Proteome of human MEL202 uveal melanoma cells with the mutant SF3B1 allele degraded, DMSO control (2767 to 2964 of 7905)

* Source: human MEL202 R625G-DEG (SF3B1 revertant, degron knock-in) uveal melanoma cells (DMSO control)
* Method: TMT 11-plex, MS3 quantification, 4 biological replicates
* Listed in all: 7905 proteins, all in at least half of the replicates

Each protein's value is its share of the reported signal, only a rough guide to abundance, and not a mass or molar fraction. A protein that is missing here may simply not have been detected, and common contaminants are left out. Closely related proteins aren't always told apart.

PDCL3 (Phosducin-like protein 3) [Q9H2J4]: 93 ppm; TMED4 (Transmembrane emp24 domain-containing protein 4) [Q7Z7H5]: 93 ppm; GAR1 (H/ACA ribonucleoprotein complex subunit 1) [Q9NY12]: 93 ppm; FHIP2A (FHF complex subunit HOOK interacting protein 2A) [Q5W0V3]: 93 ppm; PQBP1 (Polyglutamine-binding protein 1) [O60828]: 93 ppm; RPTOR (Regulatory-associated protein of mTOR) [Q8N122]: 93 ppm; PDE4DIP (Myomegalin) [Q5VU43]: 93 ppm; SNRNP27 (U4/U6.U5 small nuclear ribonucleoprotein 27 kDa protein) [Q8WVK2]: 93 ppm; BUB1 (Mitotic checkpoint serine/threonine-protein kinase BUB1) [O43683]: 93 ppm; SLC4A2 (Anion exchange protein 2) [P04920]: 93 ppm; ARFGAP1 (ADP-ribosylation factor GTPase-activating protein 1) [Q8N6T3]: 93 ppm; AGL (Glycogen debranching enzyme) [P35573]: 93 ppm; LAMTOR1 (Ragulator complex protein LAMTOR1) [Q6IAA8]: 93 ppm; CTPS2 (CTP synthase 2) [Q9NRF8]: 93 ppm; SURF6 (Surfeit locus protein 6) [O75683]: 93 ppm.
ABCB6 (ATP-binding cassette sub-family B member 6) [Q9NP58]: 93 ppm; NADK2 (NAD kinase 2, mitochondrial) [Q4G0N4]: 93 ppm; CCDC50 (Coiled-coil domain-containing protein 50) [Q8IVM0]: 93 ppm; EXOSC9 (Exosome complex component RRP45) [Q06265]: 93 ppm; GALNT1 (Polypeptide N-acetylgalactosaminyltransferase 1) [Q10472]: 92 ppm; MRPL22 (Large ribosomal subunit protein uL22m) [Q9NWU5]: 92 ppm; PPIL3 (Peptidyl-prolyl cis-trans isomerase-like 3) [Q9H2H8]: 92 ppm; LANCL2 (LanC-like protein 2) [Q9NS86]: 92 ppm; PFN2 (Profilin-2) [P35080]: 92 ppm; GSK3B (Glycogen synthase kinase-3 beta) [P49841]: 92 ppm; MORC2 (ATPase MORC2) [Q9Y6X9]: 92 ppm; HAT1 (Histone acetyltransferase type B catalytic subunit) [O14929]: 92 ppm; JUP (Junction plakoglobin) [P14923]: 92 ppm; ASL (Argininosuccinate lyase) [P04424]: 92 ppm; CDC27 (Cell division cycle protein 27 homolog) [P30260]: 92 ppm.
OSGEP (tRNA N6-adenosine threonylcarbamoyltransferase) [Q9NPF4]: 92 ppm; RAB29 (Ras-related protein Rab-7L1) [O14966]: 92 ppm; RREB1 (Ras-responsive element-binding protein 1) [Q92766]: 92 ppm; ZC3H7B (Zinc finger CCCH domain-containing protein 7B) [Q9UGR2]: 92 ppm; OTUD7B (OTU domain-containing protein 7B) [Q6GQQ9]: 92 ppm; SGPL1 (Sphingosine-1-phosphate lyase 1) [O95470]: 92 ppm; ZNF512 (Zinc finger protein 512) [Q96ME7]: 92 ppm; PCCA (Propionyl-CoA carboxylase alpha chain, mitochondrial) [P05165]: 92 ppm; S100A11 (Protein S100-A11) [P31949]: 92 ppm; MRPL16 (Large ribosomal subunit protein uL16m) [Q9NX20]: 92 ppm; EIF2AK4 (eIF-2-alpha kinase GCN2) [Q9P2K8]: 92 ppm; NSD2 (Histone-lysine N-methyltransferase NSD2) [O96028]: 92 ppm; TMED5 (Transmembrane emp24 domain-containing protein 5) [Q9Y3A6]: 91 ppm; CTSA (Lysosomal protective protein) [P10619]: 91 ppm; ATXN2 (Ataxin-2) [Q99700]: 91 ppm.
TASOR2 (Protein TASOR 2) [Q5VWN6]: 91 ppm; NCDN (Neurochondrin) [Q9UBB6]: 91 ppm; ZNF346 (Zinc finger protein 346) [Q9UL40]: 91 ppm; TAF2 (Transcription initiation factor TFIID subunit 2) [Q6P1X5]: 91 ppm; PFDN4 (Prefoldin subunit 4) [Q9NQP4]: 91 ppm; NUDT1 (Oxidized purine nucleoside triphosphate hydrolase) [P36639]: 91 ppm; MGST1 (Microsomal glutathione S-transferase 1) [P10620]: 91 ppm; DCPS (m7GpppX diphosphatase) [Q96C86]: 91 ppm; NIPSNAP2 (Protein NipSnap homolog 2) [O75323]: 91 ppm; RAB5A (Ras-related protein Rab-5A) [P20339]: 91 ppm; UBE2R2 (Ubiquitin-conjugating enzyme E2 R2) [Q712K3]: 91 ppm; GTF2E1 (General transcription factor IIE subunit 1) [P29083]: 91 ppm; GET4 (Golgi to ER traffic protein 4 homolog) [Q7L5D6]: 91 ppm; MRPL9 (Large ribosomal subunit protein bL9m) [Q9BYD2]: 91 ppm; NOP9 (Nucleolar protein 9) [Q86U38]: 91 ppm.
SGTB (Small glutamine-rich tetratricopeptide repeat-containing protein beta) [Q96EQ0]: 91 ppm; UTP18 (U3 small nucleolar RNA-associated protein 18 homolog) [Q9Y5J1]: 91 ppm; NFXL1 (NF-X1-type zinc finger protein NFXL1) [Q6ZNB6]: 90 ppm; EPN2 (Epsin-2) [O95208]: 90 ppm; TNPO2 (Transportin-2) [O14787]: 90 ppm; PPP4R3B (Serine/threonine-protein phosphatase 4 regulatory subunit 3B) [Q5MIZ7]: 90 ppm; TCF25 (Ribosome quality control complex subunit TCF25) [Q9BQ70]: 90 ppm; PCYT1A (Choline-phosphate cytidylyltransferase A) [P49585]: 90 ppm; NOL7 (U3 small nucleolar RNA-associated protein NOL7) [Q9UMY1]: 90 ppm; GUK1 (Guanylate kinase) [Q16774]: 90 ppm; PARVA (Alpha-parvin) [Q9NVD7]: 90 ppm; PEDS1-UBE2V1 (HCG2044781) [I3L0A0]: 90 ppm; SNX27 (Sorting nexin-27) [Q96L92]: 90 ppm; STX3 (Syntaxin-3) [Q13277]: 90 ppm; OS9 (Protein OS-9) [Q13438]: 90 ppm.
YIPF3 (Protein YIPF3) [Q9GZM5]: 90 ppm; RAE1 (mRNA export factor RAE1) [P78406]: 90 ppm; MGST3 (Glutathione S-transferase 3, mitochondrial) [O14880]: 90 ppm; EZH2 (Histone-lysine N-methyltransferase EZH2) [Q15910]: 90 ppm; PACSIN3 (Protein kinase C and casein kinase substrate in neurons protein 3) [Q9UKS6]: 90 ppm; ISY1 (Pre-mRNA-splicing factor ISY1 homolog) [Q9ULR0]: 90 ppm; SMARCA2 (SWI/SNF-related matrix-associated actin-dependent regulator of chromatin subfamily A member 2) [P51531]: 90 ppm; CDK4 (Cyclin-dependent kinase 4) [P11802]: 90 ppm; LIMD1 (LIM domain-containing protein 1) [Q9UGP4]: 90 ppm; AARSD1 (Alanyl-tRNA editing protein Aarsd1) [Q9BTE6]: 90 ppm; ARMC8 (Armadillo repeat-containing protein 8) [Q8IUR7]: 90 ppm; TMLHE (Trimethyllysine dioxygenase, mitochondrial) [Q9NVH6]: 90 ppm; MTMR6 (Phosphatidylinositol-3,5-bisphosphate 3-phosphatase MTMR6) [Q9Y217]: 90 ppm; UBQLN2 (Ubiquilin-2) [Q9UHD9]: 90 ppm; S100A10 (Protein S100-A10) [P60903]: 89 ppm.
SNX30 (Sorting nexin-30) [Q5VWJ9]: 89 ppm; TRIM26 (Tripartite motif-containing protein 26) [Q12899]: 89 ppm; UQCRH (Cytochrome b-c1 complex subunit 6, mitochondrial) [P07919]: 89 ppm; RRP7A (Ribosomal RNA-processing protein 7 homolog A) [Q9Y3A4]: 89 ppm; TEFM (Transcription elongation factor, mitochondrial) [Q96QE5]: 89 ppm; PUM2 (Pumilio homolog 2) [Q8TB72]: 89 ppm; STX7 (Syntaxin-7) [O15400]: 89 ppm; PIKFYVE (1-phosphatidylinositol 3-phosphate 5-kinase) [Q9Y2I7]: 89 ppm; SENP6 (Sentrin-specific protease 6) [Q9GZR1]: 89 ppm; UCHL3 (Ubiquitin carboxyl-terminal hydrolase isozyme L3) [P15374]: 89 ppm; GIT1 (ARF GTPase-activating protein GIT1) [Q9Y2X7]: 89 ppm; MCUR1 (Mitochondrial calcium uniporter regulator 1) [Q96AQ8]: 89 ppm; MRPL13 (Large ribosomal subunit protein uL13m) [Q9BYD1]: 89 ppm; XPNPEP3 (Xaa-Pro aminopeptidase 3) [Q9NQH7]: 89 ppm; NCOA5 (Nuclear receptor coactivator 5) [Q9HCD5]: 89 ppm.
GPD1L (Glycerol-3-phosphate dehydrogenase 1-like protein) [Q8N335]: 89 ppm; ACAT2 (Acetyl-CoA acetyltransferase, cytosolic) [Q9BWD1]: 89 ppm; SEC23B (Protein transport protein Sec23B) [Q15437]: 89 ppm; DDX39A (ATP-dependent RNA helicase DDX39A) [O00148]: 88 ppm; FAHD1 (Oxaloacetate tautomerase FAHD1, mitochondrial) [Q6P587]: 88 ppm; GTF2F1 (General transcription factor IIF subunit 1) [P35269]: 88 ppm; HSD17B12 (Very-long-chain 3-oxoacyl-CoA reductase) [Q53GQ0]: 88 ppm; CFDP1 (Craniofacial development protein 1) [Q9UEE9]: 88 ppm; RAB8A (Ras-related protein Rab-8A) [P61006]: 88 ppm; NPTN (Neuroplastin) [Q9Y639]: 88 ppm; SLC30A1 (Proton-coupled zinc antiporter SLC30A1) [Q9Y6M5]: 88 ppm; ZHX1 (Zinc fingers and homeoboxes protein 1) [Q9UKY1]: 88 ppm; MTCH2 (Mitochondrial carrier homolog 2) [Q9Y6C9]: 88 ppm; RBM8A (RNA-binding protein 8A) [Q9Y5S9]: 88 ppm; HEATR6 (HEAT repeat-containing protein 6) [Q6AI08]: 88 ppm.
BRD3 (Bromodomain-containing protein 3) [Q15059]: 88 ppm; CTCF (Transcriptional repressor CTCF) [P49711]: 88 ppm; MYCBP (c-Myc-binding protein) [Q99417]: 88 ppm; GOLPH3 (Golgi phosphoprotein 3) [Q9H4A6]: 88 ppm; RPF1 (Ribosome production factor 1) [Q9H9Y2]: 88 ppm; RSRC1 (Serine/Arginine-related protein 53) [Q96IZ7]: 88 ppm; VPS28 (Vacuolar protein sorting-associated protein 28 homolog) [Q9UK41]: 88 ppm; SLX9 (Ribosome biogenesis protein SLX9 homolog) [Q9NSI2]: 88 ppm; SRSF11 (Serine/arginine-rich splicing factor 11) [Q05519]: 88 ppm; OGFR (Opioid growth factor receptor) [Q9NZT2]: 88 ppm; MPHOSPH8 (M-phase phosphoprotein 8) [Q99549]: 88 ppm; PI4K2A (Phosphatidylinositol 4-kinase type 2-alpha) [Q9BTU6]: 88 ppm; LCMT1 (Leucine carboxyl methyltransferase 1) [Q9UIC8]: 88 ppm; NEK7 (Serine/threonine-protein kinase Nek7) [Q8TDX7]: 88 ppm; SARM1 (NAD(+) hydrolase SARM1) [Q6SZW1]: 88 ppm.
WDR74 (WD repeat-containing protein 74) [Q6RFH5]: 88 ppm; ERH (Enhancer of rudimentary homolog) [P84090]: 88 ppm; LRWD1 (Leucine-rich repeat and WD repeat-containing protein 1) [Q9UFC0]: 88 ppm; COBLL1 (Cordon-bleu protein-like 1) [Q53SF7]: 87 ppm; TMEM33 (Transmembrane protein 33) [P57088]: 87 ppm; KIF16B (Kinesin-like protein KIF16B) [Q96L93]: 87 ppm; PRKRA (Interferon-inducible double-stranded RNA-dependent protein kinase activator A) [O75569]: 87 ppm; BAG5 (BAG family molecular chaperone regulator 5) [Q9UL15]: 87 ppm; UBFD1 (Ubiquitin domain-containing protein UBFD1) [O14562]: 87 ppm; RELA (Transcription factor p65) [Q04206]: 87 ppm; POLR1C (DNA-directed RNA polymerases I and III subunit RPAC1) [O15160]: 87 ppm; CASP2 (Caspase-2) [P42575]: 87 ppm; TMED7 (Transmembrane emp24 domain-containing protein 7) [Q9Y3B3]: 87 ppm; TRUB1 (Pseudouridylate synthase TRUB1) [Q8WWH5]: 87 ppm; STXBP3 (Syntaxin-binding protein 3) [O00186]: 87 ppm.
PAM16 (Mitochondrial import inner membrane translocase subunit TIM16) [Q9Y3D7]: 87 ppm; TRIM3 (Tripartite motif-containing protein 3) [O75382]: 87 ppm; SPIN1 (Spindlin-1) [Q9Y657]: 87 ppm; GLMN (Glomulin) [Q92990]: 87 ppm; PTPA (Serine/threonine-protein phosphatase 2A activator) [Q15257]: 87 ppm; ARFGAP2 (ADP-ribosylation factor GTPase-activating protein 2) [Q8N6H7]: 87 ppm; BAP1 (Ubiquitin carboxyl-terminal hydrolase BAP1) [Q92560]: 87 ppm; RIC8A (Chaperone Ric-8A) [Q9NPQ8]: 87 ppm; RANBP6 (Ran-binding protein 6) [O60518]: 86 ppm; E9PSI1 (Transmembrane 9 superfamily member): 86 ppm; SMARCAL1 (SWI/SNF-related matrix-associated actin-dependent regulator of chromatin subfamily A-like protein 1) [Q9NZC9]: 86 ppm; PAWR (PRKC apoptosis WT1 regulator protein) [Q96IZ0]: 86 ppm; TRIT1 (tRNA dimethylallyltransferase) [Q9H3H1]: 86 ppm; UFC1 (Ubiquitin-fold modifier-conjugating enzyme 1) [Q9Y3C8]: 86 ppm; AP3M1 (AP-3 complex subunit mu-1) [Q9Y2T2]: 86 ppm.
RPUSD3 (Mitochondrial mRNA pseudouridine synthase RPUSD3) [Q6P087]: 86 ppm; CIAO1 (Probable cytosolic iron-sulfur protein assembly protein CIAO1) [O76071]: 86 ppm; ABHD14A-ACY1 (ABHD14A-ACY1 readthrough) [A0A1B0GW23]: 86 ppm; SNAP29 (Synaptosomal-associated protein 29) [O95721]: 86 ppm; MRPS24 (Small ribosomal subunit protein uS3m) [Q96EL2]: 86 ppm; NEDD8 (Ubiquitin-like protein NEDD8) [Q15843]: 86 ppm; CDK13 (Cyclin-dependent kinase 13) [Q14004]: 86 ppm; PSMG1 (Proteasome assembly chaperone 1) [O95456]: 86 ppm; EFR3A (Protein EFR3 homolog A) [Q14156]: 86 ppm; TXNL4A (Thioredoxin-like protein 4A) [P83876]: 86 ppm; TOM1L1 (TOM1-like protein 1) [O75674]: 86 ppm; CHEK1 (Serine/threonine-protein kinase Chk1) [O14757]: 86 ppm; TBC1D9B (TBC1 domain family member 9B) [Q66K14]: 86 ppm; BRD1 (Bromodomain-containing protein 1) [O95696]: 86 ppm; TM9SF4 (Transmembrane 9 superfamily member 4) [Q92544]: 86 ppm.
ATF2 (Cyclic AMP-dependent transcription factor ATF-2) [P15336]: 85 ppm; TRAM1 (Translocating chain-associated membrane protein 1) [Q15629]: 85 ppm; PAIP1 (Polyadenylate-binding protein-interacting protein 1) [Q9H074]: 85 ppm; OSBPL9 (Oxysterol-binding protein-related protein 9) [Q96SU4]: 85 ppm; KDM5C (Lysine-specific demethylase 5C) [P41229]: 85 ppm; KIF3B (Kinesin-like protein KIF3B) [O15066]: 85 ppm; LYPLA2 (Acyl-protein thioesterase 2) [O95372]: 85 ppm; UBQLN4 (Ubiquilin-4) [Q9NRR5]: 85 ppm; MRTFB (Myocardin-related transcription factor B) [Q9ULH7]: 85 ppm; RBM10 (RNA-binding protein 10) [P98175]: 85 ppm; STXBP6 (Syntaxin-binding protein 6) [Q8NFX7]: 85 ppm; ASDURF (ASNSD1 upstream open reading frame protein) [L0R819]: 85 ppm; STK39 (STE20/SPS1-related proline-alanine-rich protein kinase) [Q9UEW8]: 85 ppm; TPD52 (Tumor protein D52) [P55327]: 85 ppm; PRKAG1 (5'-AMP-activated protein kinase subunit gamma-1) [P54619]: 85 ppm.
CSNK1E (Casein kinase I isoform epsilon) [P49674]: 85 ppm; ACADS (Short-chain specific acyl-CoA dehydrogenase, mitochondrial) [P16219]: 85 ppm; TMEM87A (Transmembrane protein 87A) [Q8NBN3]: 85 ppm.